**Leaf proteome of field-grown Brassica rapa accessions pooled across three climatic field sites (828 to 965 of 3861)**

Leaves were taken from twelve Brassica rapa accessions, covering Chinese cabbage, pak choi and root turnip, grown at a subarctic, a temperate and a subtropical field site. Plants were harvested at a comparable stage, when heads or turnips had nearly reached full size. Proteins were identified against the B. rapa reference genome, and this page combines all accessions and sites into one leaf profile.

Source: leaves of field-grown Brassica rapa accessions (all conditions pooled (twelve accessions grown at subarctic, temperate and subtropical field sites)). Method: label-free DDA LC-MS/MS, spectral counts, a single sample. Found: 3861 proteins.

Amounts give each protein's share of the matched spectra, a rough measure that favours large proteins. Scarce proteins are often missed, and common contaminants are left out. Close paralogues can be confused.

{"Id": "XP_009105701.1", "Protein": "beta carbonic anhydrase 3 isoform X1", "Share (ppm)": 250}
{"Id": "XP_009147844.1", "Protein": "thioredoxin X, chloroplastic", "Share (ppm)": 250}
{"Id": "XP_018509467.2", "Protein": "catalase-2", "Share (ppm)": 250}
{"Id": "XP_009115475.1", "Protein": "UDP-glycosyltransferase 74B1", "Share (ppm)": 250}
{"Id": "XP_009132514.1", "Protein": "probable NADH dehydrogenase [ubiquinone] 1 alpha subcomplex subunit 5, mitochondrial", "Share (ppm)": 240}
{"Id": "XP_009119988.1", "Protein": "50S ribosomal protein L24, chloroplastic isoform X1", "Share (ppm)": 240}
{"Id": "XP_009133618.1", "Protein": "basic endochitinase CHB4", "Share (ppm)": 240}
{"Id": "XP_009120689.2", "Protein": "chaperone protein dnaJ 3", "Share (ppm)": 240}
{"Id": "XP_009117424.1", "Protein": "NADP-dependent D-sorbitol-6-phosphate dehydrogenase", "Share (ppm)": 240}
{"Id": "XP_009109236.1", "Protein": "26S proteasome non-ATPase regulatory subunit 6 homolog", "Share (ppm)": 240}
{"Id": "XP_009138887.1", "Protein": "peptide methionine sulfoxide reductase", "Share (ppm)": 240}
{"Id": "XP_009113762.1", "Protein": "adenine phosphoribosyltransferase 1", "Share (ppm)": 240}
{"Id": "XP_009127296.1", "Protein": "40S ribosomal protein S20-1", "Share (ppm)": 240}
{"Id": "XP_009141584.1", "Protein": "26S proteasome non-ATPase regulatory subunit 14 homolog", "Share (ppm)": 240}
{"Id": "XP_009122960.1", "Protein": "", "Share (ppm)": 240}
{"Id": "XP_009140603.1", "Protein": "probable steroid-binding protein 3", "Share (ppm)": 240}
{"Id": "XP_009146926.1", "Protein": "60S ribosomal protein L35-1", "Share (ppm)": 240}
{"Id": "XP_009111105.2", "Protein": "malate dehydrogenase 2, cytoplasmic", "Share (ppm)": 240}
{"Id": "XP_009103510.1", "Protein": "oxygen-evolving enhancer protein 1-1, chloroplastic", "Share (ppm)": 240}
{"Id": "XP_009150478.1", "Protein": "non-specific lipid-transfer protein-like protein At5g64080", "Share (ppm)": 240}
{"Id": "XP_033137509.1", "Protein": "coatomer subunit delta", "Share (ppm)": 240}
{"Id": "XP_033137542.1", "Protein": "UDP-glucose 6-dehydrogenase 3", "Share (ppm)": 240}
{"Id": "XP_009144713.1", "Protein": "ras-related protein RABB1c", "Share (ppm)": 240}
{"Id": "XP_009147783.1", "Protein": "probable plastid-lipid-associated protein 12, chloroplastic", "Share (ppm)": 240}
{"Id": "XP_009131210.1", "Protein": "aspartate aminotransferase 3, chloroplastic", "Share (ppm)": 240}
{"Id": "XP_033136011.1", "Protein": "acetylglutamate kinase, chloroplastic", "Share (ppm)": 240}
{"Id": "XP_009101526.1", "Protein": "3-oxoacyl-[acyl-carrier-protein] synthase I, chloroplastic", "Share (ppm)": 240}
{"Id": "XP_009143283.2", "Protein": "delta-1-pyrroline-5-carboxylate synthase A isoform X1", "Share (ppm)": 240}
{"Id": "XP_033141493.1", "Protein": "beta-glucosidase BoGH3B", "Share (ppm)": 240}
{"Id": "XP_009132440.1", "Protein": "NAD(P)H dehydrogenase (quinone) FQR1", "Share (ppm)": 240}
{"Id": "XP_009139576.2", "Protein": "serine hydroxymethyltransferase 4", "Share (ppm)": 230}
{"Id": "XP_009145974.1", "Protein": "dihydropyrimidine dehydrogenase (NADP(+)), chloroplastic", "Share (ppm)": 230}
{"Id": "XP_009121935.2", "Protein": "ER membrane protein complex subunit 1", "Share (ppm)": 230}
{"Id": "XP_033147571.1", "Protein": "T-complex protein 1 subunit alpha", "Share (ppm)": 230}
{"Id": "XP_009139632.1", "Protein": "3-hydroxyisobutyryl-CoA hydrolase-like protein 3, mitochondrial", "Share (ppm)": 230}
{"Id": "XP_009122496.2", "Protein": "alternative NAD(P)H-ubiquinone oxidoreductase C1, chloroplastic/mitochondrial isoform X1", "Share (ppm)": 230}
{"Id": "XP_009123209.1", "Protein": "peroxidase 32", "Share (ppm)": 230}
{"Id": "XP_009141271.2", "Protein": "26S proteasome non-ATPase regulatory subunit 1 homolog A", "Share (ppm)": 230}
{"Id": "XP_009129362.1", "Protein": "V-type proton ATPase subunit d1", "Share (ppm)": 230}
{"Id": "XP_009104594.1", "Protein": "60S ribosomal protein L30-2", "Share (ppm)": 230}
{"Id": "XP_009147461.1", "Protein": "UDP-glycosyltransferase 71B5-like isoform X1", "Share (ppm)": 230}
{"Id": "XP_009125138.1", "Protein": "trichohyalin isoform X1", "Share (ppm)": 230}
{"Id": "XP_009126565.1", "Protein": "alanine--tRNA ligase, chloroplastic/mitochondrial", "Share (ppm)": 230}
{"Id": "XP_033137305.1", "Protein": "uncharacterized protein LOC103842007", "Share (ppm)": 230}
{"Id": "XP_009117845.1", "Protein": "cytochrome b-c1 complex subunit 6", "Share (ppm)": 230}
{"Id": "XP_009132991.2", "Protein": "60S ribosomal protein L18a-2", "Share (ppm)": 230}
{"Id": "XP_033147888.1", "Protein": "peptidyl-prolyl cis-trans isomerase FKBP16-4, chloroplastic isoform X1", "Share (ppm)": 230}
{"Id": "XP_009151213.1", "Protein": "glutathione synthetase, chloroplastic", "Share (ppm)": 230}
{"Id": "XP_009104870.1", "Protein": "patellin-3 isoform X1", "Share (ppm)": 230}
{"Id": "XP_033131564.1", "Protein": "probable cytochrome c oxidase subunit 5C-1", "Share (ppm)": 230}
{"Id": "XP_009135345.2", "Protein": "dihydrolipoyllysine-residue acetyltransferase component 2 of pyruvate dehydrogenase complex, mitochondrial", "Share (ppm)": 230}
{"Id": "XP_009131778.1", "Protein": "magnesium-chelatase subunit ChlI-1, chloroplastic", "Share (ppm)": 230}
{"Id": "XP_033135789.1", "Protein": "ATP synthase subunit beta, chloroplastic", "Share (ppm)": 230}
{"Id": "XP_009152026.1", "Protein": "alpha-mannosidase At3g26720", "Share (ppm)": 230}
{"Id": "XP_009103284.1", "Protein": "protein disulfide isomerase-like 1-1", "Share (ppm)": 230}
{"Id": "XP_009125435.1", "Protein": "MD-2-related lipid-recognition protein 3", "Share (ppm)": 230}
{"Id": "XP_009125966.1", "Protein": "3-isopropylmalate dehydrogenase 1, chloroplastic", "Share (ppm)": 230}
{"Id": "XP_009137492.1", "Protein": "acyl carrier protein 4, chloroplastic isoform X1", "Share (ppm)": 230}
{"Id": "XP_009143199.1", "Protein": "uncharacterized protein LOC103866942 isoform X1", "Share (ppm)": 230}
{"Id": "XP_009112664.1", "Protein": "NADH dehydrogenase [ubiquinone] 1 alpha subcomplex subunit 9, mitochondrial", "Share (ppm)": 230}
{"Id": "XP_009129613.1", "Protein": "probable inactive protein kinase DDB_G0270444 isoform X1", "Share (ppm)": 230}
{"Id": "XP_009124573.2", "Protein": "protein EARLY-RESPONSIVE TO DEHYDRATION 7, chloroplastic", "Share (ppm)": 230}
{"Id": "NP_001288872.1", "Protein": "photosystem II 10 kDa polypeptide, chloroplastic-like", "Share (ppm)": 230}
{"Id": "XP_009126157.1", "Protein": "flavonol 3-O-glucosyltransferase isoform X1", "Share (ppm)": 230}
{"Id": "XP_009116305.1", "Protein": "peptidyl-prolyl cis-trans isomerase CYP19-3", "Share (ppm)": 230}
{"Id": "XP_009116991.2", "Protein": "pectinesterase/pectinesterase inhibitor 3", "Share (ppm)": 230}
{"Id": "XP_033138040.1", "Protein": "protein TSS", "Share (ppm)": 220}
{"Id": "XP_009144495.1", "Protein": "monocopper oxidase-like protein SKU5", "Share (ppm)": 220}
{"Id": "XP_033146320.1", "Protein": "thioredoxin O1, mitochondrial isoform X1", "Share (ppm)": 220}
{"Id": "XP_009148263.1", "Protein": "ras-related protein RABA2a", "Share (ppm)": 220}
{"Id": "XP_009110512.1", "Protein": "10 kDa chaperonin", "Share (ppm)": 220}
{"Id": "XP_009137477.1", "Protein": "argininosuccinate synthase, chloroplastic", "Share (ppm)": 220}
{"Id": "XP_009144844.1", "Protein": "beta-D-glucopyranosyl abscisate beta-glucosidase", "Share (ppm)": 220}
{"Id": "XP_009112568.1", "Protein": "ATPase 1, plasma membrane-type", "Share (ppm)": 220}
{"Id": "XP_009141109.2", "Protein": "glutathione S-transferase F9", "Share (ppm)": 220}
{"Id": "XP_009107364.1", "Protein": "50S ribosomal protein L18, chloroplastic", "Share (ppm)": 220}
{"Id": "XP_009120820.1", "Protein": "sucrose-phosphate synthase 1", "Share (ppm)": 220}
{"Id": "XP_009125805.1", "Protein": "uncharacterized protein LOC103850771 isoform X2", "Share (ppm)": 220}
{"Id": "XP_009103898.1", "Protein": "isocitrate dehydrogenase", "Share (ppm)": 220}
{"Id": "XP_009138268.1", "Protein": "cyclase-like protein 1", "Share (ppm)": 220}
{"Id": "XP_009133578.1", "Protein": "2,3-dimethylmalate lyase", "Share (ppm)": 220}
{"Id": "XP_009146584.1", "Protein": "peroxisomal 2,4-dienoyl-CoA reductase", "Share (ppm)": 220}
{"Id": "XP_009143290.2", "Protein": "ribulose bisphosphate carboxylase/oxygenase activase, chloroplastic isoform X1", "Share (ppm)": 220}
{"Id": "XP_009144714.1", "Protein": "60S ribosomal protein L27-3", "Share (ppm)": 220}
{"Id": "XP_018513632.1", "Protein": "calvin cycle protein CP12-1, chloroplastic", "Share (ppm)": 220}
{"Id": "XP_009138533.2", "Protein": "probable xyloglucan endotransglucosylase/hydrolase protein 7", "Share (ppm)": 220}
{"Id": "XP_009150240.1", "Protein": "uncharacterized protein LOC103873590", "Share (ppm)": 220}
{"Id": "XP_009115358.1", "Protein": "cytochrome c oxidase subunit 5b-1, mitochondrial isoform X1", "Share (ppm)": 220}
{"Id": "XP_033143082.1", "Protein": "40S ribosomal protein S14-2", "Share (ppm)": 220}
{"Id": "XP_009141738.1", "Protein": "peroxidase C3", "Share (ppm)": 220}
{"Id": "XP_009105516.1", "Protein": "60S ribosomal protein L34-2", "Share (ppm)": 220}
{"Id": "XP_033132928.1", "Protein": "cystine lyase CORI3-like", "Share (ppm)": 210}
{"Id": "XP_009126310.1", "Protein": "glucose-1-phosphate adenylyltransferase large subunit 1, chloroplastic", "Share (ppm)": 210}
{"Id": "XP_009109269.1", "Protein": "amidophosphoribosyltransferase 2, chloroplastic", "Share (ppm)": 210}
{"Id": "XP_033141055.1", "Protein": "beta carbonic anhydrase 1, chloroplastic", "Share (ppm)": 210}
{"Id": "XP_009136699.2", "Protein": "pyruvate, phosphate dikinase 1, chloroplastic", "Share (ppm)": 210}
{"Id": "XP_009109291.1", "Protein": "ankyrin repeat domain-containing protein 2A", "Share (ppm)": 210}
{"Id": "XP_009113083.1", "Protein": "1-aminocyclopropane-1-carboxylate oxidase", "Share (ppm)": 210}
{"Id": "XP_009134741.1", "Protein": "5-methyltetrahydropteroyltriglutamate--homocysteine methyltransferase 2", "Share (ppm)": 210}
{"Id": "XP_009133952.1", "Protein": "protein TIC 55, chloroplastic", "Share (ppm)": 210}
{"Id": "XP_009134562.1", "Protein": "probable aquaporin PIP1-4", "Share (ppm)": 210}
{"Id": "XP_033146781.1", "Protein": "inositol-phosphate phosphatase isoform X1", "Share (ppm)": 210}
{"Id": "XP_033132218.1", "Protein": "protochlorophyllide reductase C, chloroplastic isoform X1", "Share (ppm)": 210}
{"Id": "XP_009145932.2", "Protein": "receptor for activated C kinase 1C", "Share (ppm)": 210}
{"Id": "XP_009146180.1", "Protein": "MAR-binding filament-like protein 1", "Share (ppm)": 210}
{"Id": "XP_033142528.1", "Protein": "pyruvate kinase, cytosolic isozyme", "Share (ppm)": 210}
{"Id": "XP_009110505.1", "Protein": "fruit protein pKIWI502", "Share (ppm)": 210}
{"Id": "XP_009149744.1", "Protein": "pheophorbide a oxygenase, chloroplastic", "Share (ppm)": 210}
{"Id": "XP_009131225.1", "Protein": "alpha-glucosidase", "Share (ppm)": 210}
{"Id": "XP_009107145.1", "Protein": "photosystem I reaction center subunit VI, chloroplastic-like", "Share (ppm)": 210}
{"Id": "XP_009114639.2", "Protein": "ATP-dependent Clp protease ATP-binding subunit CLPT2, chloroplastic", "Share (ppm)": 210}
{"Id": "XP_009116317.1", "Protein": "alpha-soluble NSF attachment protein 2", "Share (ppm)": 210}
{"Id": "XP_009118572.1", "Protein": "putative 4-hydroxy-4-methyl-2-oxoglutarate aldolase 2", "Share (ppm)": 210}
{"Id": "XP_009141924.1", "Protein": "40S ribosomal protein S26-3", "Share (ppm)": 210}
{"Id": "XP_033129451.1", "Protein": "probable 6-phosphogluconolactonase 5", "Share (ppm)": 210}
{"Id": "XP_033130038.1", "Protein": "nitrilase 2", "Share (ppm)": 210}
{"Id": "XP_009106540.1", "Protein": "14-3-3-like protein GF14 omega", "Share (ppm)": 210}
{"Id": "XP_009120637.1", "Protein": "stress-response A/B barrel domain-containing protein At5g22580", "Share (ppm)": 210}
{"Id": "XP_009130199.1", "Protein": "probable carboxylesterase 120", "Share (ppm)": 210}
{"Id": "XP_009141745.1", "Protein": "non-specific lipid-transfer protein A", "Share (ppm)": 210}
{"Id": "XP_009135901.2", "Protein": "aldehyde dehydrogenase family 2 member C4", "Share (ppm)": 210}
{"Id": "XP_009116785.1", "Protein": "uncharacterized protein At3g61260 isoform X2", "Share (ppm)": 210}
{"Id": "XP_009141746.1", "Protein": "non-specific lipid-transfer protein B isoform X1", "Share (ppm)": 210}
{"Id": "XP_009127234.2", "Protein": "proline--tRNA ligase, chloroplastic/mitochondrial", "Share (ppm)": 210}
{"Id": "XP_009128290.1", "Protein": "14-3-3-like protein GF14 omega", "Share (ppm)": 210}
{"Id": "XP_009117445.1", "Protein": "synaptotagmin-1", "Share (ppm)": 210}
{"Id": "XP_009107284.1", "Protein": "uncharacterized protein At4g06744", "Share (ppm)": 210}
{"Id": "XP_009107204.1", "Protein": "stress-response A/B barrel domain-containing protein UP3", "Share (ppm)": 210}
{"Id": "XP_009126642.1", "Protein": "probable histone H2A.7", "Share (ppm)": 210}
{"Id": "XP_033138608.1", "Protein": "tubulin alpha-5 chain-like isoform X1", "Share (ppm)": 210}
{"Id": "XP_009117381.1", "Protein": "universal stress protein PHOS32", "Share (ppm)": 210}
{"Id": "XP_009114001.1", "Protein": "malate dehydrogenase 1, cytoplasmic", "Share (ppm)": 200}
{"Id": "XP_009108451.1", "Protein": "plastidial pyruvate kinase 1, chloroplastic", "Share (ppm)": 200}
{"Id": "XP_009152104.1", "Protein": "dihydrolipoyllysine-residue acetyltransferase component 4 of pyruvate dehydrogenase complex, chloroplastic", "Share (ppm)": 200}
{"Id": "XP_009120856.2", "Protein": "importin-5", "Share (ppm)": 200}
{"Id": "XP_009120838.1", "Protein": "26S proteasome regulatory subunit 8 homolog A", "Share (ppm)": 200}
{"Id": "XP_009104711.1", "Protein": "ornithine carbamoyltransferase, chloroplastic", "Share (ppm)": 200}
{"Id": "XP_009135467.1", "Protein": "MAR-binding filament-like protein 1", "Share (ppm)": 200}